NCU03092 (Nuclear localization sequence binding protein), Neurospora crassa

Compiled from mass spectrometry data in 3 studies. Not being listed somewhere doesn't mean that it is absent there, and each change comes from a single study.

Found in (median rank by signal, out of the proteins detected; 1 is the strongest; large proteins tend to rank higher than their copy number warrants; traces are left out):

cultured cells: no. 880 of 3200 (2 studies, 810 to 940)
conidia: no. 1500 of 3600 (1 study)
mycelium: no. 1500 of 3600 (1 study)